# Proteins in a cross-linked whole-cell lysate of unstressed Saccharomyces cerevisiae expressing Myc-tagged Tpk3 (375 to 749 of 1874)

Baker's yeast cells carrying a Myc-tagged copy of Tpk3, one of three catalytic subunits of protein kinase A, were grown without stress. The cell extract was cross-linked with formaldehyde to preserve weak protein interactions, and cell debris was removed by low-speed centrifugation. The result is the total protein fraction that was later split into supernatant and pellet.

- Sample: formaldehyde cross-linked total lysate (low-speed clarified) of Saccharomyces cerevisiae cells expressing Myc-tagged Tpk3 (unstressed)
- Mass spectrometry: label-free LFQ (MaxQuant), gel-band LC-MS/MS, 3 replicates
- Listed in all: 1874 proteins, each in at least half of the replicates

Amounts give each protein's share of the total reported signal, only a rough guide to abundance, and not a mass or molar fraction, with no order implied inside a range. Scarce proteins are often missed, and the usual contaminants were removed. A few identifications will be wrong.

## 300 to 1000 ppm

| gene | description |
| --- | --- |
| ADE57 | Bifunctional purine biosynthetic protein ADE5,7 |
| ADH6 | NADP-dependent alcohol dehydrogenase 6 |
| APE3 | Aminopeptidase Y |
| ARC35 | Actin-related protein 2/3 complex subunit 2 |
| ARO7 | Chorismate mutase |
| ARX1 | Probable metalloprotease ARX1 |
| BMH2 | Protein BMH2 |
| CBR1 | NADH-cytochrome b5 reductase 1 |
| CCT2 | T-complex protein 1 subunit beta |
| CCT4 | T-complex protein 1 subunit delta |
| CCT5 | T-complex protein 1 subunit epsilon |
| CCT6 | T-complex protein 1 subunit zeta |
| CDC33 | Eukaryotic translation initiation factor 4E |
| CIT1 | Citrate synthase, mitochondrial |
| COF1 | Cofilin |
| DAP2 | Dipeptidyl aminopeptidase B |
| DCP2 | m7GpppN-mRNA hydrolase |
| DOT5 | Peroxiredoxin DOT5 |
| ERG1 | Squalene epoxidase ERG1 |
| ERG9 | Squalene synthase ERG9 |
| GCN1 | eIF-2-alpha kinase activator GCN1 |
| GLC7 | Serine/threonine-protein phosphatase PP1-2 |
| HIS1 | ATP phosphoribosyltransferase |
| HIS4 | Histidine biosynthesis trifunctional protein |
| HOM3 | Aspartokinase |
| HXK1 | Hexokinase-1 |
| HXT1 | Low-affinity glucose transporter HXT1 |
| HXT7/HXT6 | High-affinity hexose transporter HXT7 |
| IDH1 | Isocitrate dehydrogenase [NAD] subunit 1, mitochondrial |
| IDI1 | Isopentenyl-diphosphate delta-isomerase |
| KEL3 | Kelch repeat-containing protein 3 |
| KGD1 | 2-oxoglutarate dehydrogenase, mitochondrial |
| MAE1 | NAD-dependent malic enzyme, mitochondrial |
| MBF1 | Multiprotein-bridging factor 1 |
| MSS116 | ATP-dependent RNA helicase MSS116, mitochondrial |
| NCL1 | Multisite-specific tRNA:(cytosine-C(5))-methyltransferase |
| NOP7 | Pescadillo homolog |
| OLE1 | Acyl-CoA desaturase 1 |
| PNC1 | Nicotinamidase |
| POM33 | Pore membrane protein of 33 kDa |
| QCR2 | Cytochrome b-c1 complex subunit 2, mitochondrial |
| RPA135 | DNA-directed RNA polymerase I subunit RPA135 |
| RPB2 | DNA-directed RNA polymerase II subunit RPB2 |
| RPN2 | 26S proteasome regulatory subunit RPN2 |
| RPO21 | DNA-directed RNA polymerase II subunit RPB1 |
| RVB2 | RuvB-like protein 2 |
| SAR1 | Small COPII coat GTPase SAR1 |
| SDH1 | Succinate dehydrogenase [ubiquinone] flavoprotein subunit, mitochondrial |
| SEC16 | COPII coat assembly protein SEC16 |
| SEC26 | Coatomer subunit beta |
| SEC31 | Protein transport protein SEC31 |
| SEC61 | Protein transport protein SEC61 |
| SHE10 | Outer spore wall assembly protein SHE10 |
| SOD1 | Superoxide dismutase [Cu-Zn] |
| SPE3 | Spermidine synthase SPE3 |
| SPT5 | Transcription elongation factor SPT5 |
| SSH1 | Sec sixty-one protein homolog |
| TCP1 | T-complex protein 1 subunit alpha |
| THR1 | Homoserine kinase |
| TIF35 | Eukaryotic translation initiation factor 3 subunit G |
| TOM70 | Mitochondrial import receptor subunit TOM70 |
| TPS2 | Trehalose-phosphatase |
| TRR1 | Thioredoxin reductase 1 |
| TUB1 | Tubulin alpha-1 chain |
| VMA13 | V-type proton ATPase subunit H |
| VPS1 | Vacuolar protein sorting-associated protein 1 |
| WRS1 | Tryptophan--tRNA ligase, cytoplasmic |
| XRN1 | 5'-3' exoribonuclease 1 |
| YRA1 | RNA annealing protein YRA1 |
| YRB1 | Ran-specific GTPase-activating protein 1 |

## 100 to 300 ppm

| gene name | protein |
| --- | --- |
| ADE12 | Adenylosuccinate synthetase |
| ADE16 | Bifunctional purine biosynthesis protein ADE16 |
| ADE4 | Amidophosphoribosyltransferase |
| ADK1 | Adenylate kinase |
| AFG2 | ATPase family gene 2 protein |
| AHA1 | Hsp90 co-chaperone AHA1 |
| ALD4 | Potassium-activated aldehyde dehydrogenase, mitochondrial |
| ALD5 | Aldehyde dehydrogenase 5, mitochondrial |
| ALO1 | D-arabinono-1,4-lactone oxidase |
| APA1 | Protein APA1 |
| APE1 | Vacuolar aminopeptidase 1 |
| ARG8 | Acetylornithine aminotransferase, mitochondrial |
| ARO2 | Chorismate synthase ARO2 |
| ARO3 | Phospho-2-dehydro-3-deoxyheptonate aldolase, phenylalanine-inhibited |
| ARP2 | Actin-related protein 2 |
| ARP3 | Actin-related protein 3 |
| ATP3 | ATP synthase subunit gamma, mitochondrial |
| AYR1 | NADPH-dependent 1-acyldihydroxyacetone phosphate reductase |
| BBC1 | Myosin tail region-interacting protein MTI1 |
| BCP1 | Protein BCP1 |
| BCY1 | cAMP-dependent protein kinase regulatory subunit |
| BDH1 | (R,R)-butanediol dehydrogenase |
| CCT7 | T-complex protein 1 subunit eta |
| CDC10 | Cell division control protein 10 |
| CDC12 | Cell division control protein 12 |
| CDC3 | Cell division control protein 3 |
| CDC39 | General negative regulator of transcription subunit 1 |
| CHO1 | CDP-diacylglycerol--serine O-phosphatidyltransferase |
| CHO2 | Phosphatidylethanolamine N-methyltransferase |
| CIC1 | Proteasome-interacting protein CIC1 |
| COX2 | Cytochrome c oxidase subunit 2 |
| CPS1 | Carboxypeptidase S |
| CRM1 | Exportin-1 |
| CRN1 | Coronin-like protein |
| CSE1 | Importin alpha re-exporter |
| CTT1 | Catalase T |
| CYC1 | Cytochrome c isoform 1 |
| CYT1 | Cytochrome c1, heme protein, mitochondrial |
| DAK1 | Dihydroxyacetone kinase 1 |
| DBP3 | ATP-dependent RNA helicase DBP3 |
| DBP5 | ATP-dependent RNA helicase DBP5 |
| DBP6 | ATP-dependent RNA helicase DBP6 |
| DCS1 | m7GpppX diphosphatase |
| DEF1 | RNA polymerase II degradation factor 1 |
| DHH1 | ATP-dependent RNA helicase DHH1 |
| DIP2 | U3 small nucleolar RNA-associated protein 12 |
| DPH6 | Diphthine--ammonia ligase |
| EBP2 | rRNA-processing protein EBP2 |
| ECM33 | Cell wall protein ECM33 |
| EDE1 | EH domain-containing and endocytosis protein 1 |
| EGD2 | Nascent polypeptide-associated complex subunit alpha |
| EHT1 | Medium-chain fatty acid ethyl ester synthase/esterase 2 |
| EIS1 | Eisosome protein 1 |
| ELO1 | Fatty acid elongase 1 |
| ELO2 | Fatty acid elongase 2 |
| ELO3 | Fatty acid elongase 3 |
| EMP24 | Endosomal protein P24B |
| EMW1 | Essential for maintenance of the cell wall protein 1 |
| ERB1 | Ribosome biogenesis protein ERB1 |
| ERG2 | C-8 sterol isomerase ERG2 |
| ERG25 | C-4 methylsterol oxidase ERG25 |
| ERG27 | 3-keto-steroid reductase ERG27 |
| ERG5 | C-22 sterol desaturase ERG5 |
| ERP1 | Protein ERP1 |
| ERV29 | ER-derived vesicles protein ERV29 |
| EXG1 | Glucan 1,3-beta-glucosidase I/II |
| FPR1 | FK506-binding protein 1 |
| FPR4 | FK506-binding protein 4 |
| FRD1 | Fumarate reductase 1 |
| FSH1 | Family of serine hydrolases 1 |
| FUM1 | Fumarate hydratase, mitochondrial |
| GAP1 | General amino-acid permease GAP1 |
| GAR1 | H/ACA ribonucleoprotein complex subunit GAR1 |
| GAS5 | 1,3-beta-glucanosyltransferase GAS5 |
| GCD2 | Translation initiation factor eIF2B subunit delta |
| GCN20 | Protein GCN20 |
| GDI1 | Rab GDP-dissociation inhibitor |
| GET3 | ATPase GET3 |
| GGA2 | ADP-ribosylation factor-binding protein GGA2 |
| GGC1 | Mitochondrial GTP/GDP carrier protein 1 |
| GLO3 | ADP-ribosylation factor GTPase-activating protein GLO3 |
| GLR1 | Glutathione reductase |
| GNP1 | High-affinity glutamine permease |
| GPD2 | Glycerol-3-phosphate dehydrogenase [NAD(+)] 2, mitochondrial |
| GPH1 | Glycogen phosphorylase |
| GPI8 | GPI-anchor transamidase |
| GPP2 | Glycerol-1-phosphate phosphohydrolase 2 |
| GRE3 | NADPH-dependent aldose reductase GRE3 |
| GSF2 | Glucose-signaling factor 2 |
| GUK1 | Guanylate kinase |
| HEM2 | Delta-aminolevulinic acid dehydratase |
| HIS7 | Imidazole glycerol phosphate synthase hisHF |
| HMG1 | 3-hydroxy-3-methylglutaryl-coenzyme A reductase 1 |
| HMT1 | Protein arginine N-methyltransferase 1 |
| HNM1 | Choline transporter |
| HOG1 | Mitogen-activated protein kinase HOG1 |
| HRI1 | Protein HRI1 |
| HRR25 | Casein kinase I homolog HRR25 |
| HSP78 | Heat shock protein 78, mitochondrial |
| HXT5 | Probable glucose transporter HXT5 |
| IDH2 | Isocitrate dehydrogenase [NAD] subunit 2, mitochondrial |
| IFA38 | Very-long-chain 3-oxoacyl-CoA reductase |
| IMD2 | Inosine-5'-monophosphate dehydrogenase 2 |
| INO80 | Chromatin-remodeling ATPase INO80 |
| ISW2 | ISWI chromatin-remodeling complex ATPase ISW2 |
| KAP95 | Importin subunit beta-1 |
| KGD2 | Dihydrolipoyllysine-residue succinyltransferase component of 2-oxoglutarate dehydrogenase complex, mitochondrial |
| KRE2 | Glycolipid 2-alpha-mannosyltransferase |
| KTR1 | Alpha-1,2 mannosyltransferase KTR1 |
| LCB2 | Serine palmitoyltransferase 2 |
| LIA1 | Deoxyhypusine hydroxylase |
| LSC1 | Succinate--CoA ligase [ADP-forming] subunit alpha, mitochondrial |
| LSC2 | Succinate--CoA ligase [ADP-forming] subunit beta, mitochondrial |
| LSP1 | Sphingolipid long chain base-responsive protein LSP1 |
| LYS12 | Homoisocitrate dehydrogenase, mitochondrial |
| LYS2 | L-2-aminoadipate reductase |
| LYS4 | Homoaconitase, mitochondrial |
| MAK16 | Protein MAK16 |
| MAK21 | Ribosome biogenesis protein MAK21 |
| MAP1 | Methionine aminopeptidase 1 |
| MCK1 | Protein kinase MCK1 |
| MCR1 | NADH-cytochrome b5 reductase 2 |
| MDH1 | Malate dehydrogenase, mitochondrial |
| MDH3 | Malate dehydrogenase, peroxisomal |
| MDJ1 | DnaJ homolog 1, mitochondrial |
| MDN1 | Midasin |
| MEF1 | Elongation factor G, mitochondrial |
| MET13 | Methylenetetrahydrofolate reductase 2 |
| MET5 | Sulfite reductase [NADPH] subunit beta |
| MET7 | Folylpolyglutamate synthase |
| MEU1 | S-methyl-5'-thioadenosine phosphorylase |
| MHP1 | MAP-homologous protein 1 |
| MKT1 | Post-transcriptional regulator MKT1 |
| MNN1 | Alpha-1,3-mannosyltransferase MNN1 |
| MRP8 | Uncharacterized protein MRP8 |
| MRPL3 | Large ribosomal subunit protein mL44 |
| MRPL40 | Large ribosomal subunit protein uL24m |
| MRPS5 | Small ribosomal subunit protein uS5m |
| MTR4 | ATP-dependent RNA helicase DOB1 |
| MYO2 | Myosin-2 |
| MYO5 | Myosin-5 |
| NAM7 | ATP-dependent helicase NAM7 |
| NAP1 | Nucleosome assembly protein |
| NAT1 | N-terminal acetyltransferase A complex subunit NAT1 |
| NCP1 | NADPH--cytochrome P450 reductase |
| NIC96 | Nucleoporin NIC96 |
| NMA111 | Pro-apoptotic serine protease NMA111 |
| NMD3 | 60S ribosomal export protein NMD3 |
| NOG1 | Nucleolar GTP-binding protein 1 |
| NOG2 | Nucleolar GTP-binding protein 2 |
| NPT1 | Nicotinate phosphoribosyltransferase |
| NRD1 | Protein NRD1 |
| NUG1 | Nuclear GTP-binding protein NUG1 |
| NUM1 | Nuclear migration protein NUM1 |
| NUP145 | Nucleoporin NUP145 |
| PAA1 | Polyamine N-acetyltransferase 1 |
| PBP1 | PAB1-binding protein 1 |
| PCT1 | Choline-phosphate cytidylyltransferase |
| PDR5 | Pleiotropic ABC efflux transporter of multiple drugs |
| PDX3 | Pyridoxamine 5'-phosphate oxidase |
| PEP4 | Saccharopepsin |
| PFY1 | Profilin |
| PGM2 | Phosphoglucomutase 2 |
| PHB2 | Prohibitin-2 |
| PMI40 | Mannose-6-phosphate isomerase |
| PMR1 | Calcium-transporting ATPase 1 |
| PMT4 | Dolichyl-phosphate-mannose--protein mannosyltransferase 4 |
| POB3 | FACT complex subunit POB3 |
| POL30 | Proliferating cell nuclear antigen |
| PPZ1/PPZ2 | Serine/threonine-protein phosphatase PP-Z1 |
| PRE4 | Proteasome subunit beta type-7 |
| PRE5 | Proteasome subunit alpha type-6 |
| PRE6 | Proteasome subunit alpha type-4 |
| PRE9 | Proteasome subunit alpha type-3 |
| PRM15 | Phosphoribomutase |
| PRP43 | Pre-mRNA-splicing factor ATP-dependent RNA helicase PRP43 |
| PRP8 | Pre-mRNA-splicing factor 8 |
| PRS1 | Ribose-phosphate pyrophosphokinase 1 |
| PRS3 | Ribose-phosphate pyrophosphokinase 3 |
| PRS5 | Ribose-phosphate pyrophosphokinase 5 |
| PST2 | Protoplast secreted protein 2 |
| PTC2 | Protein phosphatase 2C homolog 2 |
| PUB1 | Nuclear and cytoplasmic polyadenylated RNA-binding protein PUB1 |
| PUF6 | Pumilio homology domain family member 6 |
| PUP3 | Proteasome subunit beta type-3 |
| PUS4 | tRNA pseudouridine synthase 4 |
| PUT2 | Delta-1-pyrroline-5-carboxylate dehydrogenase, mitochondrial |
| PWP1 | Periodic tryptophan protein 1 |
| QNS1 | Glutamine-dependent NAD(+) synthetase |
| QRI1 | UDP-N-acetylglucosamine pyrophosphorylase |
| RAS2 | Ras-like protein 2 |
| RCF2 | Respiratory supercomplex factor 2, mitochondrial |
| RCL1 | rRNA processing protein RCL1 |
| RET1 | DNA-directed RNA polymerase III subunit RPC2 |
| RET2 | Coatomer subunit delta |
| RFA1 | Replication factor A protein 1 |
| RHO1 | GTP-binding protein RHO1 |
| RIB4 | 6,7-dimethyl-8-ribityllumazine synthase |
| RIP1 | Cytochrome b-c1 complex subunit Rieske, mitochondrial |
| RPA190 | DNA-directed RNA polymerase I subunit RPA190 |
| RPB5 | DNA-directed RNA polymerases I, II, and III subunit RPABC1 |
| RPC40 | DNA-directed RNA polymerases I and III subunit RPAC1 |
| RPF2 | Ribosome biogenesis protein RPF2 |
| RPL37B | Large ribosomal subunit protein eL37B |
| RPN10 | 26S proteasome regulatory subunit RPN10 |
| RPN11 | Ubiquitin carboxyl-terminal hydrolase RPN11 |
| RPN5 | 26S proteasome regulatory subunit RPN5 |
| RPN6 | 26S proteasome regulatory subunit RPN6 |
| RPN7 | 26S proteasome regulatory subunit RPN7 |
| RPO31 | DNA-directed RNA polymerase III subunit RPC1 |
| RPT1 | 26S proteasome regulatory subunit 7 homolog |
| RPT2 | 26S proteasome regulatory subunit 4 homolog |
| RPT3 | 26S proteasome regulatory subunit 6B homolog |
| RPT4 | 26S proteasome subunit RPT4 |
| RPT5 | 26S proteasome regulatory subunit 6A |
| RPT6 | 26S proteasome regulatory subunit 8 homolog |
| RRB1 | Ribosome assembly protein RRB1 |
| RRP5 | rRNA biogenesis protein RRP5 |
| RSC8 | Chromatin structure-remodeling complex protein RSC8 |
| RSP5 | E3 ubiquitin-protein ligase RSP5 |
| RVB1 | RuvB-like protein 1 |
| RVS167 | Reduced viability upon starvation protein 167 |
| SBP1 | Single-stranded nucleic acid-binding protein |
| SCL1 | Proteasome subunit alpha type-1 |
| SCS2 | Vesicle-associated membrane protein-associated protein SCS2 |
| SEC13 | Protein transport protein SEC13 |
| SEC18 | Vesicular-fusion protein SEC18 |
| SEC4 | Ras-related protein SEC4 |
| SEC6 | Exocyst complex component SEC6 |
| SEC63 | Protein translocation protein SEC63 |
| SEC7 | ADP-ribosylation factor guanine nucleotide-exchange factor SEC7 |
| SEC72 | Translocation protein SEC72 |
| SEC8 | Exocyst complex component SEC8 |
| SER1 | Phosphoserine aminotransferase |
| SER3 | D-3-phosphoglycerate dehydrogenase 1 |
| SEY1 | Protein SEY1 |
| SFA1 | S-(hydroxymethyl)glutathione dehydrogenase |
| SFM1 | Protein arginine N-methyltransferase SFM1 |
| SHB17 | Sedoheptulose 1,7-bisphosphatase |
| SIS1 | Protein SIS1 |
| SLA2 | Protein SLA2 |
| SMT3 | Ubiquitin-like protein SMT3 |
| SNF1 | Carbon catabolite-derepressing protein kinase |
| SNF4 | 5'-AMP-activated protein kinase subunit gamma |
| SNU13 | 13 kDa ribonucleoprotein-associated protein |
| SPT6 | Transcription elongation factor SPT6 |
| SRO9 | RNA-binding protein SRO9 |
| SRP1 | Importin subunit alpha |
| SRP14 | Signal recognition particle subunit SRP14 |
| SRP68 | Signal recognition particle subunit SRP68 |
| SRP72 | Signal recognition particle subunit SRP72 |
| SRV2 | Adenylyl cyclase-associated protein |
| SSS1 | Protein transport protein SSS1 |
| STE24 | CAAX prenyl protease 1 |
| STH1 | Nuclear protein STH1/NPS1 |
| STO1 | Nuclear cap-binding protein complex subunit 1 |
| SUI1 | Eukaryotic translation initiation factor eIF-1 |
| SUI2 | Eukaryotic translation initiation factor 2 subunit alpha |
| SUI3 | Eukaryotic translation initiation factor 2 subunit beta |
| SVF1 | Ceramide-binding protein SVF1 |
| TCB1 | Tricalbin-1 |
| TCB3 | Tricalbin-3 |
| TIF6 | Eukaryotic translation initiation factor 6 |
| TMA108 | Protein TMA108 |
| TOM40 | Mitochondrial import receptor subunit TOM40 |
| TPA1 | Prolyl 3,4-dihydroxylase TPA1 |
| TPD3 | Protein phosphatase PP2A regulatory subunit A |
| TRM1 | tRNA (guanine(26)-N(2))-dimethyltransferase, mitochondrial |
| TRM8 | tRNA (guanine-N(7)-)-methyltransferase |
| TRX2/TRX1 | Thioredoxin-2 |
| TSR1 | Ribosome biogenesis protein TSR1 |
| TUP1 | General transcriptional corepressor TUP1 |
| TY1A-PL/TY1A-LR2/TY1A-ER1/… | Transposon Ty1-PL Gag polyprotein |
| TY1B-PR2/TY1B-ML1/TY1B-DR5 | Transposon Ty1-PR2 Gag-Pol polyprotein |
| UGA1 | 4-aminobutyrate aminotransferase |
| URA3 | Orotidine 5'-phosphate decarboxylase |
| URA5 | Orotate phosphoribosyltransferase 1 |
| UTP18 | U3 small nucleolar RNA-associated protein 18 |
| UTP5 | U3 small nucleolar RNA-associated protein 5 |
| UTP7 | U3 small nucleolar RNA-associated protein 7 |
| VAC8 | Vacuolar protein 8 |
| VMA4 | V-type proton ATPase subunit E |
| VMA6 | V-type proton ATPase subunit d |
| VMA8 | V-type proton ATPase subunit D |
| VTC2 | Vacuolar transporter chaperone complex subunit 2 |
| VTC4 | Vacuolar transporter chaperone complex subunit 4 |
| YCF1 | Metal resistance protein YCF1 |
| YCP4 | Flavoprotein-like protein YCP4 |
| YDL086W | Putative carboxymethylenebutenolidase |
| YDL124W | NADPH-dependent alpha-keto amide reductase |
| YER156C | MYG1 protein YER156C |
| YGR130C | Uncharacterized protein YGR130C |
| YHM2 | Citrate/oxoglutarate carrier protein |
| YKT6 | Synaptobrevin homolog YKT6 |
| YMR099C | Glucose-6-phosphate 1-epimerase |
| YMR315W | Uncharacterized protein YMR315W |
| YNL247W | Cysteine--tRNA ligase |
| YNR021W | UPF0674 endoplasmic reticulum membrane protein YNR021W |
| YPL225W | Protein PBDC1 homolog |
| YPR1 | Aldehyde reductase YPR1 |
| YPT1 | GTP-binding protein YPT1 |
| YPT31 | GTP-binding protein YPT31/YPT8 |
| YRO2 | Protein YRO2 |
| YTM1 | Ribosome biogenesis protein YTM1 |
| ZRC1 | Vacuolar zinc transporter ZRC1 |